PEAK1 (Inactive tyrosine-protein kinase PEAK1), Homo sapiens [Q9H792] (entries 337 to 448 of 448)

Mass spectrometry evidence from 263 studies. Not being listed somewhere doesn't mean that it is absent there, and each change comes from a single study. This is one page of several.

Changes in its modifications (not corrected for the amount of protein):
S540 phosphorylation (Q9H792): 10% serum (10 min) vs untreated, in human cardiac myocytes (HCM) in culture: 70× higher (n=4)
S540 phosphorylation (Q9H792): 10% serum (10 min) vs untreated, in human ML-1 cells: 75× higher (n=4)
S568 phosphorylation (Q9H792): 30 min anti-IgM stimulation vs unstimulated, both with DMSO solvent, in human BL-2 Burkitt lymphoma cells: 1.5× higher (n=2)
S568 phosphorylation (Q9H792): monkeypox virus infection (24 h) vs mock, in human foreskin fibroblast HFF-1 cells: quantified only in mock 24 h (n=5)
S568 phosphorylation (Q9H792): cisplatin for 24 h vs untreated, V5-CT45 cells, in human OVCAR5 ovarian cancer cells: 2× higher (n=4)
S568 phosphorylation (Q9H792): USP7 inhibitor (4 h) vs untreated, in human retinal pigment epithelial cells: 1.5× higher (n=2)
S568 phosphorylation (Q9H792): 10 µM ALGERNON (72 h) vs untreated, in human U251 glioblastoma cells: 1.7× lower (n=4)
S568 phosphorylation (Q9H792): DYRK1A knockdown (doxycycline 72 h) vs same cells without doxycycline, in human U251 glioblastoma cells carrying doxycycline-inducible shRNA: 1.6× lower (n=4)
S568 phosphorylation (Q9H792): DYRK1A shRNA vs scramble control, both with doxycycline for 72 h, in human U251 glioblastoma cells carrying doxycycline-inducible shRNA: 1.7× lower (n=4)
S568 and/or S572 phosphorylation (Q9H792): 2 µM rosiglitazone vs solvent control, in differentiated human SGBS adipocytes at day 12: 2.4× lower (n=4)
S568 and/or S572 phosphorylation (Q9H792): differentiated adipocytes (solvent) vs preadipocytes, in differentiated human SGBS adipocytes at day 12 vs human SGBS preadipocytes: 3.5× higher (n=4)
S568 and/or S572 phosphorylation (Q9H792): 1Ins analog (10 nM, 15 min) vs unstimulated, in human SH-SY5Y neuroblastoma cells, serum-starved for 4 h: 1.5× lower (n=6)
S572 phosphorylation (Q9H792): 30 min anti-IgM stimulation vs unstimulated, both with DMSO solvent, in human BL-2 Burkitt lymphoma cells: 1.9× higher (n=2)
S572 phosphorylation (Q9H792): CRP-XL (10 µg/ml, 5 min) vs resting, in washed blood platelets from healthy adult volunteers: 2.2× higher (n=5)
S572 phosphorylation (Q9H792): 10% serum (10 min) vs untreated, in human BT-474 cells: 2.1× higher (n=4)
S572 phosphorylation (Q9H792): 10% serum (10 min) vs untreated, in human cardiac myocytes (HCM) in culture: 2.5× higher (n=4)
S572 phosphorylation (Q9H792): 10% serum (10 min) vs untreated, in human DLD-1 cells: 22× higher (n=4)
S572 phosphorylation (Q9H792): MRTX1257 (72 h) vs DMSO, in human NCI-H358 lung cancer cells: 1.4× higher (n=4)
S572 phosphorylation (Q9H792): 10% serum (10 min) vs untreated, in human HaCaT cells: 4.9× higher (n=4)
S572 phosphorylation (Q9H792): 10% serum (10 min) vs untreated, in human ML-1 cells: 2.1× higher (n=4)
S572 phosphorylation (Q9H792): 4 days vs 0 min of differentiation, in human pluripotent stem cells differentiating into cerebral organoids: 1.6× lower (n=4)
S587 phosphorylation (Q9H792): 10% serum (10 min) vs untreated, in human cardiac myocytes (HCM) in culture: 9.3× lower (n=4)
S587 phosphorylation (Q9H792): 10% serum (10 min) vs untreated, in human ML-1 cells: 6.4× lower (n=4)
S587 phosphorylation (Q9H792): vvDD-IL2 vaccinia virus infection vs mock, in human PANC-1 pancreatic carcinoma cells: 1.5× higher (n=4)
S587 phosphorylation (Q9H792): DYRK1B-SFB overexpression (doxycycline, 36 h) vs DYRK1B control line, in human RPE1 epithelial cells: 1.6× higher (n=2)
S587 phosphorylation (Q9H792): kinase-dead DYRK1A(K188R)-SFB vs wild-type DYRK1A-SFB overexpression, in human RPE-1 retinal pigment epithelial cells: 1.3× lower (n=4)
S643 phosphorylation (Q9H792): 10% serum (10 min) vs untreated, in human cardiac myocytes (HCM) in culture: 2.8× lower (n=4)
S648 phosphorylation (Q9H792): calcium ionophore-derived EVs (30 min) vs PBS, in human HMEC-1 microvascular endothelial cells: 1.6× lower (n=3)
S648 phosphorylation (Q9H792): 10% serum (10 min) vs untreated, in human ML-1 cells: 69× lower (n=4)
S648 phosphorylation (Q9H792): DYRK1B-SFB overexpression (doxycycline, 36 h) vs DYRK1B control line, in human RPE1 epithelial cells: 1.8× higher (n=2)
S648 phosphorylation (Q9H792): DYRK1A(WT)-SFB overexpression vs parental, in human RPE-1 retinal pigment epithelial cells: 1.7× higher (n=4)
S648 phosphorylation (Q9H792): kinase-dead DYRK1A(K188R)-SFB vs wild-type DYRK1A-SFB overexpression, in human RPE-1 retinal pigment epithelial cells: 1.8× lower (n=4)
S659 and/or S662 phosphorylation (Q9H792): monkeypox virus infection (12 h) vs mock, in human foreskin fibroblast HFF-1 cells: quantified only in mock 12 h (n=5)
S701 phosphorylation (Q9H792): USP7 inhibitor (2 h) vs untreated, in human retinal pigment epithelial cells: 1.5× higher (n=3)
S701 phosphorylation (Q9H792): USP7 inhibitor (4 h) vs untreated, in human retinal pigment epithelial cells: 1.9× higher (n=2)
S719 phosphorylation (Q9H792): 4 days vs 0 min of differentiation, in human pluripotent stem cells differentiating into cerebral organoids: 1.5× lower (n=4)
S730 phosphorylation (Q9H792): MRTX1257 (24 h) vs DMSO, in human NCI-H358 lung cancer cells: 1.3× lower (n=4)
S730 phosphorylation (Q9H792): MRTX1257 (72 h) vs DMSO, in human NCI-H358 lung cancer cells: 1.3× higher (n=4)
S779 phosphorylation (Q9H792): 10% serum (10 min) vs untreated, in human cardiac myocytes (HCM) in culture: 1.7× higher (n=4)
S792 phosphorylation (Q9H792): 10% serum (10 min) vs untreated, in human cardiac myocytes (HCM) in culture: 2.3× lower (n=4)
S792 phosphorylation (Q9H792): MRTX1257 (72 h) vs DMSO, in human NCI-H358 lung cancer cells: 1.5× higher (n=4)
S792 phosphorylation (Q9H792): USP7 inhibitor (4 h) vs untreated, in human retinal pigment epithelial cells: 1.7× lower (n=2)
S792 phosphorylation (Q9H792): DYRK1A(WT)-SFB overexpression vs parental, in human RPE-1 retinal pigment epithelial cells: 1.6× higher (n=4)
S792 phosphorylation (Q9H792): kinase-dead DYRK1A(K188R)-SFB vs wild-type DYRK1A-SFB overexpression, in human RPE-1 retinal pigment epithelial cells: 1.5× lower (n=4)
S819 phosphorylation (Q9H792): 10% serum (10 min) vs untreated, in human DLD-1 cells: 2× lower (n=4)
S819 phosphorylation (Q9H792): 10% serum (10 min) vs untreated, in human ML-1 cells: 1.5× lower (n=4)
S823 phosphorylation (Q9H792): DYRK1A(WT)-SFB overexpression vs parental, in human RPE-1 retinal pigment epithelial cells: 2.1× higher (n=4)
S823 phosphorylation (Q9H792): kinase-dead DYRK1A(K188R)-SFB vs wild-type DYRK1A-SFB overexpression, in human RPE-1 retinal pigment epithelial cells: 2× lower (n=4)
S826 phosphorylation (Q9H792): 10% serum (10 min) vs untreated, in human BT-474 cells: 2.1× lower (n=4)
S837 phosphorylation (Q9H792): MRTX1257 (72 h) vs DMSO, in human NCI-H358 lung cancer cells: 1.3× higher (n=4)
S837 phosphorylation (Q9H792): DYRK1B-SFB overexpression (doxycycline, 36 h) vs DYRK1B control line, in human RPE1 epithelial cells: 1.4× lower (n=2)
S854 phosphorylation (Q9H792): vvDD-IL2 vaccinia virus infection vs mock, in human PANC-1 pancreatic carcinoma cells: 1.3× lower (n=4)
S854 phosphorylation (Q9H792): copanlisib (24 h) vs vehicle control (24 h), in human pancreatic ductal adenocarcinoma cells: 1.7× lower (n=3)
S854 phosphorylation (Q9H792): copanlisib plus subasumstat (24 h) vs vehicle control (24 h), in human pancreatic ductal adenocarcinoma cells: 1.7× lower (n=3)
S861 phosphorylation (Q9H792): 10% serum (10 min) vs untreated, in human cardiac myocytes (HCM) in culture: 4.8× higher (n=4)
S861 phosphorylation (Q9H792): vvDD-IL2 vaccinia virus infection vs mock, in human PANC-1 pancreatic carcinoma cells: 1.4× higher (n=4)
S861 phosphorylation (Q9H792): 2 µM rosiglitazone vs solvent control, in differentiated human SGBS adipocytes at day 12: 1.7× lower (n=4)
S861 phosphorylation (Q9H792): differentiated adipocytes (solvent) vs preadipocytes, in differentiated human SGBS adipocytes at day 12 vs human SGBS preadipocytes: 3.3× higher (n=4)
S861 phosphorylation (Q9H792): SCF (30 min) vs untreated, in human skin-derived mast cells cultured from skin: quantified only in SCF 30 min (n=3)
S861 phosphorylation (Q9H792): SCF (30 min) vs untreated, in human skin-derived mast cells cultured from foreskin tissue: quantified only in SCF 30 min (n=3)
S861 phosphorylation (Q9H792): TNF (15 min) vs untreated, in human U937 cells (control clones): 3.6× higher (n=7)
S864 phosphorylation (Q9H792): 10% serum (10 min) vs untreated, in human cardiac myocytes (HCM) in culture: 7× higher (n=4)
S878 phosphorylation (Q9H792): 10% serum (10 min) vs untreated, in human ML-1 cells: 24× lower (n=4)
S898 phosphorylation (Q9H792): 10% serum (10 min) vs untreated, in human ML-1 cells: 2.1× higher (n=4)
S981 phosphorylation (Q9H792): 10% serum (10 min) vs untreated, in human ML-1 cells: 6× lower (n=4)
T1151 phosphorylation (Q9H792): MRTX1257 (24 h) vs DMSO, in human NCI-H358 lung cancer cells: 1.4× higher (n=4)
T1151 phosphorylation (Q9H792): MRTX1257 (72 h) vs DMSO, in human NCI-H358 lung cancer cells: 1.9× higher (n=4)
T1151 phosphorylation (Q9H792): DYRK1A(WT)-SFB overexpression vs parental, in human RPE-1 retinal pigment epithelial cells: 1.5× higher (n=4)
T1151 phosphorylation (Q9H792): kinase-dead DYRK1A(K188R)-SFB vs wild-type DYRK1A-SFB overexpression, in human RPE-1 retinal pigment epithelial cells: 1.4× lower (n=4)
T1151 phosphorylation (Q9H792): 2 µM rosiglitazone vs solvent control, in differentiated human SGBS adipocytes at day 12: 3.5× lower (n=4)
T1151 phosphorylation (Q9H792): differentiated adipocytes (solvent) vs preadipocytes, in differentiated human SGBS adipocytes at day 12 vs human SGBS preadipocytes: 2.9× higher (n=4)
T1165 phosphorylation (Q9H792): 30 min anti-IgM stimulation vs unstimulated, both with DMSO solvent, in human BL-2 Burkitt lymphoma cells: 1.7× lower (n=2)
T1165 phosphorylation (Q9H792): vvDD-IL2 vaccinia virus infection vs mock, in human PANC-1 pancreatic carcinoma cells: 1.7× lower (n=4)
T1165 phosphorylation (Q9H792): 8 days vs 0 min of differentiation, in human pluripotent stem cells differentiating into cerebral organoids: 2× higher (n=4)
T293 phosphorylation (Q9H792): 2 µM rosiglitazone vs solvent control, in differentiated human SGBS adipocytes at day 12: 4.6× lower (n=4)
T293 phosphorylation (Q9H792): differentiated adipocytes (solvent) vs preadipocytes, in differentiated human SGBS adipocytes at day 12 vs human SGBS preadipocytes: 2.9× higher (n=4)
T539 phosphorylation (Q9H792): 10% serum (10 min) vs untreated, in human cardiac myocytes (HCM) in culture: 2.3× lower (n=4)
T571 and/or T574 phosphorylation (Q9H792): 2 µM rosiglitazone vs solvent control, in differentiated human SGBS adipocytes at day 12: 2.6× lower (n=4)
T571 and/or T574 phosphorylation (Q9H792): differentiated adipocytes (solvent) vs preadipocytes, in differentiated human SGBS adipocytes at day 12 vs human SGBS preadipocytes: 2.5× higher (n=4)
T647 phosphorylation (Q9H792): 10% serum (10 min) vs untreated, in human HaCaT cells: 2.9× lower (n=4)
T759 phosphorylation (Q9H792): 2 µM rosiglitazone vs solvent control, in differentiated human SGBS adipocytes at day 12: quantified only in solvent (n=4)
T759 phosphorylation (Q9H792): differentiated adipocytes (solvent) vs preadipocytes, in differentiated human SGBS adipocytes at day 12 vs human SGBS preadipocytes: quantified only in solvent (n=4)
T852 phosphorylation (Q9H792): cisplatin for 24 h vs untreated, V5-CT45 cells, in human OVCAR5 ovarian cancer cells: 1.6× higher (n=4)
T852 and/or S854 phosphorylation (Q9H792): monkeypox virus infection (24 h) vs mock, in human foreskin fibroblast HFF-1 cells: 1.8× higher (n=5)
T860 phosphorylation (Q9H792): 10% serum (10 min) vs untreated, in human ML-1 cells: 5.6× higher (n=4)
T860 and/or S864 phosphorylation (Q9H792): 2 µM rosiglitazone vs solvent control, in differentiated human SGBS adipocytes at day 12: 2.1× lower (n=4)
T860 and/or S864 phosphorylation (Q9H792): differentiated adipocytes (solvent) vs preadipocytes, in differentiated human SGBS adipocytes at day 12 vs human SGBS preadipocytes: 3.4× higher (n=4)
Y1107 phosphorylation (Q9H792): 10% serum (10 min) vs untreated, in human ML-1 cells: 4.1× lower (n=4)
Y1107 phosphotyrosine (Q9H792): pirtobrutinib vs DMSO in wild-type BTK cells, in human TMD8 lymphoma cells expressing BTK: 2.9× higher (n=2)
Y387 phosphotyrosine (Q9H792): pirtobrutinib vs DMSO in wild-type BTK cells, in human TMD8 lymphoma cells expressing BTK: 2.4× higher (n=2)
Y387 phosphotyrosine (Q9H792): pirtobrutinib vs DMSO in BTK L528W cells, in human TMD8 lymphoma cells expressing BTK: 1.7× higher (n=3)
Y531 phosphorylation (Q9H792): imatinib-resistant ImR vs parental K562, both drug-free, in human K562 chronic myeloid leukemia cells and their imatinib-resistant derivative ImR: 2× higher (n=4)
Y531 phosphorylation (Q9H792): brigatinib (2.5 µM, 1 h) vs untreated, in human OVCAR-8 ovarian cancer cells: 2.1× lower (n=3)
Y531 phosphorylation (Q9H792): brigatinib (2.5 µM, 24 h) vs untreated, in human OVCAR-8 ovarian cancer cells: 2× lower (n=3)
Y531 phosphotyrosine (Q9H792): BTK L528W vs wild-type BTK, both DMSO-treated, in human TMD8 lymphoma cells expressing BTK: 1.4× lower (n=2)
Y531 phosphotyrosine (Q9H792): pirtobrutinib vs DMSO in wild-type BTK cells, in human TMD8 lymphoma cells expressing BTK: 1.4× higher (n=2)
Y531 phosphotyrosine (Q9H792): pirtobrutinib vs DMSO in BTK L528W cells, in human TMD8 lymphoma cells expressing BTK: 1.4× higher (n=3)
Y598 phosphorylation (Q9H792): 10% serum (10 min) vs untreated, in human ML-1 cells: 3.9× lower (n=4)
Y616 phosphorylation (Q9H792): 10% serum (10 min) vs untreated, in human ML-1 cells: 1.6× lower (n=4)
Y635 phosphorylation (Q9H792): osimertinib-resistant AZR3 vs sensitive parental, both DMSO-treated, in human H1975 lung adenocarcinoma cells: 1.7× higher (n=3)
Y635 phosphorylation (Q9H792): regorafenib, selumetinib, vemurafenib and GDC-0994 combination vs vehicle, in human SW620 colorectal carcinoma cells: 1.6× higher (n=2)
Y635 phosphotyrosine (Q9H792): BTK L528W vs wild-type BTK, both DMSO-treated, in human TMD8 lymphoma cells expressing BTK: 1.3× higher (n=2)
Y635 phosphotyrosine (Q9H792): pirtobrutinib vs DMSO in wild-type BTK cells, in human TMD8 lymphoma cells expressing BTK: 2.1× higher (n=2)
Y635 phosphotyrosine (Q9H792): pirtobrutinib vs DMSO in BTK L528W cells, in human TMD8 lymphoma cells expressing BTK: 1.6× higher (n=3)
Y635 tyrosine phosphorylation (Q9H792): 3-IB-PP1 (15 min) vs DMSO, in human TMD8 B-cell lymphoma cells expressing analog-sensitive CSK-T266G: 5.5× higher (n=2)
Y635 tyrosine phosphorylation (Q9H792): 3-IB-PP1 (120 min) vs DMSO, in human TMD8 B-cell lymphoma cells expressing analog-sensitive CSK-T266G: 3.6× higher (n=2)
Y635 tyrosine phosphorylation (Q9H792): CSK inhibitor (15 min) vs DMSO, in human TMD8 B-cell lymphoma cells: 6.4× higher (n=3)
Y635 tyrosine phosphorylation (Q9H792): CSK inhibitor (120 min) vs DMSO, in human TMD8 B-cell lymphoma cells: 2.4× higher (n=3)
Y641 tyrosine phosphorylation (Q9H792): 3-IB-PP1 (15 min) vs DMSO, in human TMD8 B-cell lymphoma cells expressing analog-sensitive CSK-T266G: 2.1× higher (n=2)
Y641 phosphotyrosine (Q9H792): ETC-159 (56 h) vs vehicle, in orthotopic xenograft tumours of human HPAF-II pancreatic cancer cells in NSG mice: 12× higher (n=5)
Y665 tyrosine phosphorylation (Q9H792): CSK inhibitor (15 min) vs DMSO, in human TMD8 B-cell lymphoma cells: 4.9× higher (n=3)
Y880 phosphotyrosine (Q9H792): pirtobrutinib vs DMSO in BTK L528W cells, in human TMD8 lymphoma cells expressing BTK: 1.6× lower (n=3)